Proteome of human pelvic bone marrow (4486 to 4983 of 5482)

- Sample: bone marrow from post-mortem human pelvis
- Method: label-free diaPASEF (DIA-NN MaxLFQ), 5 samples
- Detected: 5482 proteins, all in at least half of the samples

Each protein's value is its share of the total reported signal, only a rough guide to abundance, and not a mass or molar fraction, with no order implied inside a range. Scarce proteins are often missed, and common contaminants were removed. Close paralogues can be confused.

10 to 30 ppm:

| Symbol | Protein name |
| --- | --- |
| AATF | Protein AATF |
| ABAT | 4-aminobutyrate aminotransferase, mitochondrial |
| ABCA1 | Phospholipid-transporting ATPase ABCA1 |
| ABCA13 | ATP-binding cassette sub-family A member 13 |
| ABCC1 | Multidrug resistance-associated protein 1 |
| ABCC4 | ATP-binding cassette sub-family C member 4 |
| ABCD1 | ATP-binding cassette sub-family D member 1 |
| ABCG2 | Broad substrate specificity ATP-binding cassette transporter ABCG2 |
| ACACB | Acetyl-CoA carboxylase 2 |
| ACBD6 | Acyl-CoA-binding domain-containing protein 6 |
| ACSS3 | Acyl-CoA synthetase short-chain family member 3, mitochondrial |
| ACYP2 | Acylphosphatase-2 |
| AKAP10 | A-kinase anchor protein 10, mitochondrial |
| ALG3 | Dol-P-Man:Man(5)GlcNAc(2)-PP-Dol alpha-1,3-mannosyltransferase |
| ALG6 | Dolichyl pyrophosphate Man9GlcNAc2 alpha-1,3-glucosyltransferase |
| AMDHD2 | N-acetylglucosamine-6-phosphate deacetylase |
| ANAPC10 | Anaphase-promoting complex subunit 10 |
| ANAPC5 | Anaphase-promoting complex subunit 5 |
| ANKHD1 | Ankyrin repeat and KH domain-containing protein 1 |
| ANKLE2 | Ankyrin repeat and LEM domain-containing protein 2 |
| ANKRD2 | Ankyrin repeat domain-containing protein 2 |
| AP5S1 | AP-5 complex subunit sigma-1 |
| APOBEC2 | C->U-editing enzyme APOBEC-2 |
| APOO | MICOS complex subunit MIC26 |
| ARAP3 | Arf-GAP with Rho-GAP domain, ANK repeat and PH domain-containing protein 3 |
| ARID2 | AT-rich interactive domain-containing protein 2 |
| ARIH2 | E3 ubiquitin-protein ligase ARIH2 |
| ARMC10 | Armadillo repeat-containing protein 10 |
| ARMC6 | Armadillo repeat-containing protein 6 |
| ARMCX3 | Armadillo repeat-containing X-linked protein 3 |
| ASPM | Abnormal spindle-like microcephaly-associated protein |
| ATG101 | Autophagy-related protein 101 |
| ATP8B4 | Probable phospholipid-transporting ATPase IM |
| ATPAF1 | ATP synthase mitochondrial F1 complex assembly factor 1 |
| ATRN | Attractin |
| AUP1 | Lipid droplet-regulating VLDL assembly factor AUP1 |
| B3GLCT | Beta-1,3-glucosyltransferase |
| BABAM1 | BRISC and BRCA1-A complex member 1 |
| BCAT2 | Branched-chain-amino-acid aminotransferase, mitochondrial |
| BCL2L13 | Bcl-2-like protein 13 |
| BDH2 | Dehydrogenase/reductase SDR family member 6 |
| BICD2 | Protein bicaudal D homolog 2 |
| BIRC6 | Dual E2 ubiquitin-conjugating enzyme/E3 ubiquitin-protein ligase BIRC6 |
| BMP2K | BMP-2-inducible protein kinase |
| BOP1 | Ribosome biogenesis protein BOP1 |
| BRD1 | Bromodomain-containing protein 1 |
| BTF3L4 | Transcription factor BTF3 homolog 4 |
| BYSL | Bystin |
| CAPN3 | Calpain-3 |
| CARD9 | Caspase recruitment domain-containing protein 9 |
| CAV1 | Caveolin-1 |
| CCDC126 | Coiled-coil domain-containing protein 126 |
| CCDC86 | Coiled-coil domain-containing protein 86 |
| CCNB2 | G2/mitotic-specific cyclin-B2 |
| CD101 | Immunoglobulin superfamily member 2 |
| CD37 | Leukocyte antigen CD37 |
| CD68 | Macrosialin |
| CD82 | CD82 antigen |
| CDC16 | Cell division cycle protein 16 homolog |
| CDC27 | Cell division cycle protein 27 homolog |
| CDCA5 | Sororin |
| CDK7 | Cyclin-dependent kinase 7 |
| CDV3 | Protein CDV3 homolog |
| CEBPZ | CCAAT/enhancer-binding protein zeta |
| CENPH | Centromere protein H |
| CEP131 | Centrosomal protein of 131 kDa |
| CEP250 | Centrosome-associated protein CEP250 |
| CFAP99 | Cilia- and flagella-associated protein 99 |
| CGNL1 | Cingulin-like protein 1 |
| CHEK2 | Serine/threonine-protein kinase Chk2 |
| CIAO2A | Cytosolic iron-sulfur assembly component 2A |
| CIAO2B | Cytosolic iron-sulfur assembly component 2B |
| CKS1B | Cyclin-dependent kinases regulatory subunit 1 |
| CLASP2/CLASP1 | CLIP-associating protein 2 |
| CLCC1 | Chloride channel CLIC-like protein 1 |
| CLEC5A | C-type lectin domain family 5 member A |
| CLIP1 | CAP-Gly domain-containing linker protein 1 |
| CLK3 | Dual specificity protein kinase CLK3 |
| CMIP | C-Maf-inducing protein |
| CNNM3 | Metal transporter CNNM3 |
| COG3 | Conserved oligomeric Golgi complex subunit 3 |
| COL22A1 | Collagen alpha-1(XXII) chain |
| COMMD4 | COMM domain-containing protein 4 |
| COQ10B | Coenzyme Q-binding protein COQ10 homolog B, mitochondrial |
| COX7A2 | Cytochrome c oxidase subunit 7A2, mitochondrial |
| CPM | Carboxypeptidase M |
| CPN1 | Carboxypeptidase N catalytic chain |
| CRADD | Death domain-containing protein CRADD |
| CREBBP | CREB-binding protein |
| CSGALNACT2 | Chondroitin sulfate N-acetylgalactosaminyltransferase 2 |
| CTBP1 | C-terminal-binding protein 1 |
| CTDSP1 | Carboxy-terminal domain RNA polymerase II polypeptide A small phosphatase 1 |
| CTPS2 | CTP synthase 2 |
| CTSH | Pro-cathepsin H |
| CXXC1 | CXXC-type zinc finger protein 1 |
| CYP27A1 | Sterol 26-hydroxylase, mitochondrial |
| CYP2D7/CYP2D6 | Cytochrome P450 2D7 |
| CYP2S1 | Cytochrome P450 2S1 |
| DCAF1 | DDB1- and CUL4-associated factor 1 |
| DCAF12 | DDB1- and CUL4-associated factor 12 |
| DCUN1D5 | DCN1-like protein 5 |
| DDHD2 | Triacylglycerol hydrolase DDHD2 |
| DDRGK1 | DDRGK domain-containing protein 1 |
| DDX11 | ATP-dependent DNA helicase DDX11 |
| DDX49 | Probable ATP-dependent RNA helicase DDX49 |
| DDX51 | ATP-dependent RNA helicase DDX51 |
| DDX52 | Probable ATP-dependent RNA helicase DDX52 |
| DDX56 | Probable ATP-dependent RNA helicase DDX56 |
| DDX60 | Probable ATP-dependent RNA helicase DDX60 |
| DDX60L | Probable ATP-dependent RNA helicase DDX60-like |
| DECR2 | Peroxisomal 2,4-dienoyl-CoA reductase [(3E)-enoyl-CoA-producing] |
| DENND4C | DENN domain-containing protein 4C |
| DHX34 | Probable ATP-dependent RNA helicase DHX34 |
| DIP2A | Disco-interacting protein 2 homolog A |
| DNASE2 | Deoxyribonuclease-2-alpha |
| DNMBP | Dynamin-binding protein |
| DTD2 | D-aminoacyl-tRNA deacylase 2 |
| DUSP12 | Dual specificity protein phosphatase 12 |
| EBNA1BP2 | Probable rRNA-processing protein EBP2 |
| ECM1 | Extracellular matrix protein 1 |
| EGLN1 | Egl nine homolog 1 |
| EIF1B/EIF1 | Eukaryotic translation initiation factor 1b |
| EIF4G3 | Eukaryotic translation initiation factor 4 gamma 3 |
| ELP6 | Elongator complex protein 6 |
| EMC7 | Endoplasmic reticulum membrane protein complex subunit 7 |
| ENPP1 | Ectonucleotide pyrophosphatase/phosphodiesterase family member 1 |
| EPG5 | Ectopic P granules protein 5 homolog |
| ERCC4 | DNA repair endonuclease XPF |
| ERG | Transcriptional regulator ERG |
| ERGIC2 | Endoplasmic reticulum-Golgi intermediate compartment protein 2 |
| EXOC3L2 | Exocyst complex component 3-like protein 2 |
| EXOC6 | Exocyst complex component 6 |
| EXOSC2 | Exosome complex component RRP4 |
| EYA2 | Protein phosphatase EYA2 |
| EZH2 | Histone-lysine N-methyltransferase EZH2 |
| FADS2 | Acyl-CoA 6-desaturase |
| FANCI | Fanconi anemia group I protein |
| FARP1 | FERM, ARHGEF and pleckstrin domain-containing protein 1 |
| FASTKD1 | FAST kinase domain-containing protein 1, mitochondrial |
| FBLN2 | Fibulin-2 |
| FCHO2 | F-BAR domain only protein 2 |
| FDFT1 | Squalene synthase |
| FMO3 | Flavin-containing monooxygenase 3 |
| FTSJ3 | pre-rRNA 2'-O-ribose RNA methyltransferase FTSJ3 |
| GALC | Galactocerebrosidase |
| GEMIN4 | Gem-associated protein 4 |
| GGPS1 | Geranylgeranyl pyrophosphate synthase |
| GIGYF1 | GRB10-interacting GYF protein 1 |
| GIMAP5 | GTPase IMAP family member 5 |
| GK | Glycerol kinase |
| GLCE | D-glucuronyl C5-epimerase |
| GLMN | Glomulin |
| GMEB1 | Glucocorticoid modulatory element-binding protein 1 |
| GNA15 | Guanine nucleotide-binding protein subunit alpha-15 |
| GNB2 | Guanine nucleotide-binding protein G(I)/G(S)/G(T) subunit beta-2 |
| GNE | Bifunctional UDP-N-acetylglucosamine 2-epimerase/N-acetylmannosamine kinase |
| GPAM | Glycerol-3-phosphate acyltransferase 1, mitochondrial |
| GRB10 | Growth factor receptor-bound protein 10 |
| GSKIP | GSK3B-interacting protein |
| GSTM1 | Glutathione S-transferase Mu 1 |
| GTF2F1 | General transcription factor IIF subunit 1 |
| GTF2H3 | General transcription factor IIH subunit 3 |
| GTF3C3 | General transcription factor 3C polypeptide 3 |
| GTPBP2 | GTP-binding protein 2 |
| GXYLT1 | Glucoside xylosyltransferase 1 |
| HAAO | 3-hydroxyanthranilate 3,4-dioxygenase |
| HAUS5 | HAUS augmin-like complex subunit 5 |
| HEATR5B | HEAT repeat-containing protein 5B |
| HELLS | Lymphoid-specific helicase |
| HEMK2 | Methyltransferase HEMK2 |
| HINT3 | Adenosine 5'-monophosphoramidase HINT3 |
| HIRIP3 | HIRA-interacting protein 3 |
| HMBOX1 | Homeobox-containing protein 1 |
| HMGA1 | High mobility group protein HMG-I/HMG-Y |
| HMMR | Hyaluronan mediated motility receptor |
| HSH2D | Hematopoietic SH2 domain-containing protein |
| HSPA2 | Heat shock-related 70 kDa protein 2 |
| HTRA1 | Serine protease HTRA1 |
| HVCN1 | Voltage-gated hydrogen channel 1 |
| ICMT | Protein-S-isoprenylcysteine O-methyltransferase |
| IDUA | Alpha-L-iduronidase |
| IFIT2 | Interferon-induced protein with tetratricopeptide repeats 2 |
| IGHMBP2 | DNA-binding protein SMUBP-2 |
| IGHV5-51 | Immunoglobulin heavy variable 5-51 |
| IKBKG | NF-kappa-B essential modulator |
| IKZF1 | DNA-binding protein Ikaros |
| IL4I1 | L-amino-acid oxidase |
| INPP5B | Type II inositol 1,4,5-trisphosphate 5-phosphatase |
| INTS10 | Integrator complex subunit 10 |
| INTS2 | Integrator complex subunit 2 |
| IRF8 | Interferon regulatory factor 8 |
| ISY1 | Pre-mRNA-splicing factor ISY1 homolog |
| ITGA2 | Integrin alpha-2 |
| ITPK1 | Inositol-tetrakisphosphate 1-kinase |
| ITSN1 | Intersectin-1 |
| JAK2 | Tyrosine-protein kinase JAK2 |
| JPT1 | Jupiter microtubule associated homolog 1 |
| KANK2 | KN motif and ankyrin repeat domain-containing protein 2 |
| KAT2B | Histone acetyltransferase KAT2B |
| KIFBP | KIF-binding protein |
| KLHDC4 | Kelch domain-containing protein 4 |
| KLHL22 | Kelch-like protein 22 |
| KLKB1 | Plasma kallikrein |
| KMT2B | Histone-lysine N-methyltransferase 2B |
| KPNA3 | Importin subunit alpha-4 |
| KPNA4 | Importin subunit alpha-3 |
| LARP7 | La-related protein 7 |
| LDHAL6B | L-lactate dehydrogenase A-like 6B |
| LGALSL | Galectin-related protein |
| LILRA2 | Leukocyte immunoglobulin-like receptor subfamily A member 2 |
| LILRA3 | Leukocyte immunoglobulin-like receptor subfamily A member 3 |
| LILRA5 | Leukocyte immunoglobulin-like receptor subfamily A member 5 |
| LIN7A | Protein lin-7 homolog A |
| LMAN2L | VIP36-like protein |
| LPGAT1 | Acyl-CoA:lysophosphatidylglycerol acyltransferase 1 |
| LRRC57 | Leucine-rich repeat-containing protein 57 |
| LRSAM1 | E3 ubiquitin-protein ligase LRSAM1 |
| LST1 | Leukocyte-specific transcript 1 protein |
| MACROD1 | ADP-ribose glycohydrolase MACROD1 |
| MAGED2 | Melanoma-associated antigen D2 |
| MAK16 | Protein MAK16 homolog |
| MAP3K7 | Mitogen-activated protein kinase kinase kinase 7 |
| MAST3 | Microtubule-associated serine/threonine-protein kinase 3 |
| MBD3 | Methyl-CpG-binding domain protein 3 |
| MCAT | Malonyl-CoA-acyl carrier protein transacylase, mitochondrial |
| MCTP2 | Multiple C2 and transmembrane domain-containing protein 2 |
| MCUR1 | Mitochondrial calcium uniporter regulator 1 |
| MED15 | Mediator of RNA polymerase II transcription subunit 15 |
| MED24 | Mediator of RNA polymerase II transcription subunit 24 |
| MED28 | Mediator of RNA polymerase II transcription subunit 28 |
| MED4 | Mediator of RNA polymerase II transcription subunit 4 |
| MELK | Maternal embryonic leucine zipper kinase |
| METTL16 | RNA N(6)-adenosine-methyltransferase METTL16 |
| METTL3 | N(6)-adenosine-methyltransferase catalytic subunit METTL3 |
| MFF | Mitochondrial fission factor |
| MFN1 | Mitofusin-1 |
| MICAL2 | [F-actin]-monooxygenase MICAL2 |
| MIEN1 | Migration and invasion enhancer 1 |
| MIOS | GATOR2 complex protein MIOS |
| MLF2 | Myeloid leukemia factor 2 |
| MMTAG2 | Multiple myeloma tumor-associated protein 2 |
| MMUT | Methylmalonyl-CoA mutase, mitochondrial |
| MPI | Mannose-6-phosphate isomerase |
| MPP7 | MAGUK p55 subfamily member 7 |
| MRPS15 | Small ribosomal subunit protein uS15m |
| MRPS26 | Small ribosomal subunit protein mS26 |
| MRPS33 | Small ribosomal subunit protein mS33 |
| MST1 | Hepatocyte growth factor-like protein |
| MSTO1 | Protein misato homolog 1 |
| MT-ND1 | NADH-ubiquinone oxidoreductase chain 1 |
| MTHFD2 | Bifunctional methylenetetrahydrofolate dehydrogenase/cyclohydrolase, mitochondrial |
| MTM1 | Myotubularin |
| MTMR1 | Phosphatidylinositol-3-phosphate phosphatase MTMR1 |
| MTMR14 | Phosphatidylinositol-3,5-bisphosphate 3-phosphatase MTMR14 |
| MTPAP | Poly(A) RNA polymerase, mitochondrial |
| MUL1 | Mitochondrial ubiquitin ligase activator of NFKB 1 |
| MX2 | Interferon-induced GTP-binding protein Mx2 |
| NAA25 | N-alpha-acetyltransferase 25, NatB auxiliary subunit |
| NAE1 | NEDD8-activating enzyme E1 regulatory subunit |
| NAGLU | Alpha-N-acetylglucosaminidase |
| NARF | Nuclear prelamin A recognition factor |
| NAT1 | Arylamine N-acetyltransferase 1 |
| NCK1 | SH2/SH3 adapter protein NCK1 |
| NCS1 | Neuronal calcium sensor 1 |
| NDUFA5 | NADH dehydrogenase [ubiquinone] 1 alpha subcomplex subunit 5 |
| NDUFAF2 | NADH dehydrogenase [ubiquinone] 1 alpha subcomplex assembly factor 2 |
| NDUFB1 | NADH dehydrogenase [ubiquinone] 1 beta subcomplex subunit 1 |
| NDUFB5 | NADH dehydrogenase [ubiquinone] 1 beta subcomplex subunit 5, mitochondrial |
| NDUFS4 | NADH dehydrogenase [ubiquinone] iron-sulfur protein 4, mitochondrial |
| NEDD4L | E3 ubiquitin-protein ligase NEDD4-like |
| NEMF | Ribosome quality control complex subunit NEMF |
| NFATC2 | Nuclear factor of activated T-cells, cytoplasmic 2 |
| NFATC2IP | NFATC2-interacting protein |
| NFKB2 | Nuclear factor NF-kappa-B p100 subunit |
| NME2 | Nucleoside diphosphate kinase B |
| NME6 | Nucleoside diphosphate kinase 6 |
| NMRAL1 | NmrA-like family domain-containing protein 1 |
| NOL6 | Nucleolar protein 6 |
| NOP14 | Nucleolar protein 14 |
| NRDE2 | Nuclear exosome regulator NRDE2 |
| NSD2 | Histone-lysine N-methyltransferase NSD2 |
| NT5DC1 | 5'-nucleotidase domain-containing protein 1 |
| NUDT12 | NAD-capped RNA hydrolase NUDT12 |
| NUFIP2 | FMR1-interacting protein NUFIP2 |
| NUP188 | Nucleoporin NUP188 |
| NVL | Nuclear valosin-containing protein-like |
| OARD1 | ADP-ribose glycohydrolase OARD1 |
| OGFOD3 | 2-oxoglutarate and iron-dependent oxygenase domain-containing protein 3 |
| ORC5 | Origin recognition complex subunit 5 |
| OSBP2 | Oxysterol-binding protein 2 |
| OSBPL11 | Oxysterol-binding protein-related protein 11 |
| OSBPL1A | Oxysterol-binding protein-related protein 1 |
| OSTC | Oligosaccharyltransferase complex subunit OSTC |
| OTUD4 | OTU domain-containing protein 4 |
| PANK2 | Pantothenate kinase 2, mitochondrial |
| PAPOLA | Poly(A) polymerase alpha |
| PARP16 | Protein mono-ADP-ribosyltransferase PARP16 |
| PASK | PAS domain-containing serine/threonine-protein kinase |
| PCF11 | Pre-mRNA cleavage complex 2 protein Pcf11 |
| PCID2 | PCI domain-containing protein 2 |
| PCYOX1L | Prenylcysteine oxidase 1-like |
| PCYT2 | Ethanolamine-phosphate cytidylyltransferase |
| PDCL3 | Phosducin-like protein 3 |
| PDE6D | Retinal rod rhodopsin-sensitive cGMP 3',5'-cyclic phosphodiesterase subunit delta |
| PDLIM1 | PDZ and LIM domain protein 1 |
| PECR | Peroxisomal trans-2-enoyl-CoA reductase |
| PELO | Protein pelota homolog |
| PEX1 | Peroxisomal ATPase PEX1 |
| PGK2 | Phosphoglycerate kinase 2 |
| PHC2 | Polyhomeotic-like protein 2 |
| PHF14 | PHD finger protein 14 |
| PHPT1 | 14 kDa phosphohistidine phosphatase |
| PHYH | Phytanoyl-CoA dioxygenase, peroxisomal |
| PHYKPL | 5-phosphohydroxy-L-lysine phospho-lyase |
| PI4KB | Phosphatidylinositol 4-kinase beta |
| PIEZO1 | Piezo-type mechanosensitive ion channel component 1 |
| PIGN | GPI ethanolamine phosphate transferase 1 |
| PIK3C3 | Phosphatidylinositol 3-kinase catalytic subunit type 3 |
| PIN4 | Peptidyl-prolyl cis-trans isomerase NIMA-interacting 4 |
| PIP5K1C | Phosphatidylinositol 4-phosphate 5-kinase type-1 gamma |
| PLA2G4A | Cytosolic phospholipase A2 |
| PLD4 | 5'-3' exonuclease PLD4 |
| PLEK2 | Pleckstrin-2 |
| PLXDC2 | Plexin domain-containing protein 2 |
| PLXNB2 | Plexin-B2 |
| PLXNC1 | Plexin-C1 |
| PLXND1 | Plexin-D1 |
| PMF1 | Polyamine-modulated factor 1 |
| PNO1 | RNA-binding protein PNO1 |
| POLR1D | DNA-directed RNA polymerases I and III subunit RPAC2 |
| POLR2G | DNA-directed RNA polymerase II subunit RPB7 |
| POLR2J/POLR2J2/POLR2J3 | DNA-directed RNA polymerase II subunit RPB11-a |
| POLR2L | DNA-directed RNA polymerases I, II, and III subunit RPABC5 |
| POLRMT | DNA-directed RNA polymerase, mitochondrial |
| POMP | Proteasome maturation protein |
| PPAN | Suppressor of SWI4 1 homolog |
| PPFIA1 | Liprin-alpha-1 |
| PPP2R5A | Serine/threonine-protein phosphatase 2A 56 kDa regulatory subunit alpha isoform |
| PPP6R2 | Serine/threonine-protein phosphatase 6 regulatory subunit 2 |
| PRF1 | Perforin-1 |
| PRIM2 | DNA primase large subunit |
| PROC | Vitamin K-dependent protein C |
| PROZ | Vitamin K-dependent protein Z |
| PRR14L | Protein PRR14L |
| PRXL2A | Peroxiredoxin-like 2A |
| PSMG1 | Proteasome assembly chaperone 1 |
| PSMG3 | Proteasome assembly chaperone 3 |
| PSMG4 | Proteasome assembly chaperone 4 |
| PTGR1 | Prostaglandin reductase 1 |
| PTPRA | Receptor-type tyrosine-protein phosphatase alpha |
| PXMP2 | Peroxisomal membrane protein 2 |
| QSOX2 | Sulfhydryl oxidase 2 |
| R3HCC1 | R3H and coiled-coil domain-containing protein 1 |
| RAB4B | Ras-related protein Rab-4B |
| RAD54L2 | Helicase ARIP4 |
| RALGAPA2 | Ral GTPase-activating protein subunit alpha-2 |
| RANBP10 | Ran-binding protein 10 |
| RANBP6 | Ran-binding protein 6 |
| RANGRF | Ran guanine nucleotide release factor |
| RASIP1 | Ras-interacting protein 1 |
| RBM26 | RNA-binding protein 26 |
| RBM47 | RNA-binding protein 47 |
| RBM7 | RNA-binding protein 7 |
| RBMXL1 | RNA binding motif protein, X-linked-like-1 |
| RBP1 | Retinol-binding protein 1 |
| RBPJ | Recombining binding protein suppressor of hairless |
| RCL1 | RNA 3'-terminal phosphate cyclase-like protein |
| RCN2 | Reticulocalbin-2 |
| REL | Proto-oncogene c-Rel |
| REPIN1 | DNA-binding protein REPIN1 |
| REPS1 | RalBP1-associated Eps domain-containing protein 1 |
| RETREG3 | Reticulophagy regulator 3 |
| RFLNB | Refilin-B |
| RGS10 | Regulator of G-protein signaling 10 |
| RIGI | Antiviral innate immune response receptor RIG-I |
| RNASE6 | Ribonuclease K6 |
| RNF14 | E3 ubiquitin-protein ligase RNF14 |
| RNF181 | E3 ubiquitin-protein ligase RNF181 |
| RNF207 | RING finger protein 207 |
| RPAP3 | RNA polymerase II-associated protein 3 |
| RPS6KB1 | Ribosomal protein S6 kinase beta-1 |
| RRAGA | Ras-related GTP-binding protein A |
| RRP15 | RRP15-like protein |
| RSF1 | Remodeling and spacing factor 1 |
| RTF1 | RNA polymerase-associated protein RTF1 homolog |
| RUNX1 | Runt-related transcription factor 1 |
| SAAL1 | Protein SAAL1 |
| SARAF | Store-operated calcium entry-associated regulatory factor |
| SBF1 | Myotubularin-related protein 5 |
| SCAMP1 | Secretory carrier-associated membrane protein 1 |
| SCD | Stearoyl-CoA desaturase |
| SCLY | Selenocysteine lyase |
| SCRN1 | Secernin-1 |
| SDC2 | Syndecan-2 |
| SELENOO | Protein adenylyltransferase SelO, mitochondrial |
| SEPHS2 | Selenide, water dikinase 2 |
| SERPINB2 | Plasminogen activator inhibitor 2 |
| SERPINE1 | Plasminogen activator inhibitor 1 |
| SETMAR | Histone-lysine N-methyltransferase SETMAR |
| SF3B4 | Splicing factor 3B subunit 4 |
| SFSWAP | Splicing factor, suppressor of white-apricot homolog |
| SGF29 | SAGA-associated factor 29 |
| SGPL1 | Sphingosine-1-phosphate lyase 1 |
| SH3BP5L | SH3 domain-binding protein 5-like |
| SIGLEC5/SIGLEC14 | Sialic acid-binding Ig-like lectin 5 |
| SIRT6 | NAD-dependent protein deacylase sirtuin-6 |
| SLC12A7 | Solute carrier family 12 member 7 |
| SLC14A1 | Urea transporter 1 |
| SLC1A5 | Neutral amino acid transporter B(0) |
| SLC25A40 | Mitochondrial glutathione transporter SLC25A40 |
| SLC25A5 | ADP/ATP translocase 2 |
| SLC29A1 | Equilibrative nucleoside transporter 1 |
| SLC38A5 | Sodium-coupled neutral amino acid transporter 5 |
| SLC4A1AP | Kanadaptin |
| SMARCAD1 | SWI/SNF-related matrix-associated actin-dependent regulator of chromatin subfamily A containing DEAD/H box 1 |
| SMARCD1 | SWI/SNF-related matrix-associated actin-dependent regulator of chromatin subfamily D member 1 |
| SMC5 | Structural maintenance of chromosomes protein 5 |
| SMG8 | Nonsense-mediated mRNA decay factor SMG8 |
| SNCA | Alpha-synuclein |
| SNX4 | Sorting nexin-4 |
| SORBS2 | Sorbin and SH3 domain-containing protein 2 |
| SPG11 | Spatacsin |
| SRGAP2 | SLIT-ROBO Rho GTPase-activating protein 2 |
| SRPK2 | SRSF protein kinase 2 |
| STAU2 | Double-stranded RNA-binding protein Staufen homolog 2 |
| STK3 | Serine/threonine-protein kinase 3 |
| STK38L | Serine/threonine-protein kinase 38-like |
| STK39 | STE20/SPS1-related proline-alanine-rich protein kinase |
| STX16 | Syntaxin-16 |
| STX3 | Syntaxin-3 |
| SYNM | Synemin |
| SYT4 | Synaptotagmin-4 |
| SYTL4 | Synaptotagmin-like protein 4 |
| TAF7 | Transcription initiation factor TFIID subunit 7 |
| TANC2 | Protein TANC2 |
| TARBP1 | tRNA (guanosine(18)-2'-O)-methyltransferase TARBP1 |
| TBC1D1 | TBC1 domain family member 1 |
| TBK1 | Serine/threonine-protein kinase TBK1 |
| TDRD7 | Tudor domain-containing protein 7 |
| TEC | Tyrosine-protein kinase Tec |
| TET1 | Methylcytosine dioxygenase TET1 |
| TFB1M | Dimethyladenosine transferase 1, mitochondrial |
| TFIP11 | Tuftelin-interacting protein 11 |
| TFR2 | Transferrin receptor protein 2 |
| TGFBR2 | TGF-beta receptor type-2 |
| THG1L | Probable tRNA(His) guanylyltransferase |
| TIMELESS | Protein timeless homolog |
| TIMM50 | Mitochondrial import inner membrane translocase subunit TIM50 |
| TLE5 | TLE family member 5 |
| TMLHE | Trimethyllysine dioxygenase, mitochondrial |
| TMPPE | Transmembrane protein with metallophosphoesterase domain |
| TOMM5 | Mitochondrial import receptor subunit TOM5 homolog |
| TP53BP1 | TP53-binding protein 1 |
| TP53I11 | Tumor protein p53-inducible protein 11 |
| TPRG1L | Tumor protein p63-regulated gene 1-like protein |
| TPX2 | Targeting protein for Xklp2 |
| TRIM27 | Zinc finger protein RFP |
| TRIM38 | E3 ubiquitin-protein ligase TRIM38 |
| TRIM56 | E3 ubiquitin-protein ligase TRIM56 |
| TRIP11 | Thyroid receptor-interacting protein 11 |
| TRMT1 | tRNA (guanine(26)-N(2))-dimethyltransferase |
| TRMT13 | tRNA:m(4)X modification enzyme TRM13 homolog |
| TRMT61A | tRNA (adenine(58)-N(1))-methyltransferase catalytic subunit TRMT61A |
| TRNT1 | CCA tRNA nucleotidyltransferase 1, mitochondrial |
| TRPV2 | Transient receptor potential cation channel subfamily V member 2 |
| TSC1 | Hamartin |
| TTC4 | Tetratricopeptide repeat protein 4 |
| TTC7B | Tetratricopeptide repeat protein 7B |
| TYSND1 | Peroxisomal leader peptide-processing protease |
| UACA | Uveal autoantigen with coiled-coil domains and ankyrin repeats |
| UBE2Z | Ubiquitin-conjugating enzyme E2 Z |
| UBR2 | E3 ubiquitin-protein ligase UBR2 |
| UNC93B1 | Protein unc-93 homolog B1 |
| USF1 | Upstream stimulatory factor 1 |
| USP11 | Ubiquitin carboxyl-terminal hydrolase 11 |
| USP19 | Ubiquitin carboxyl-terminal hydrolase 19 |
| USP39 | Ubiquitin carboxyl-terminal hydrolase 39 |
| UTP14A | U3 small nucleolar RNA-associated protein 14 homolog A |
| VAV3 | Guanine nucleotide exchange factor VAV3 |
| VRK2 | Serine/threonine-protein kinase VRK2 |
| WAPL | Wings apart-like protein homolog |
| WASHC3 | WASH complex subunit 3 |
| WTAP | Pre-mRNA-splicing regulator WTAP |
| YME1L1 | ATP-dependent zinc metalloprotease YME1L1 |
| YPEL5 | Protein yippee-like 5 |
| YTHDF1 | YTH domain-containing family protein 1 |
| YTHDF2 | YTH domain-containing family protein 2 |
| ZBTB11 | Zinc finger and BTB domain-containing protein 11 |
| ZC3H11A | Zinc finger CCCH domain-containing protein 11A |
| ZER1 | Protein zer-1 homolog |
| ZFYVE1 | Zinc finger FYVE domain-containing protein 1 |
| ZMYM2 | Zinc finger MYM-type protein 2 |
| ZMYM4 | Zinc finger MYM-type protein 4 |
| ZMYND11 | Zinc finger MYND domain-containing protein 11 |
| ZNF384 | Zinc finger protein 384 |
| ZNF512 | Zinc finger protein 512 |
| ZNF574 | Zinc finger protein 574 |
| ZNHIT2 | Zinc finger HIT domain-containing protein 2 |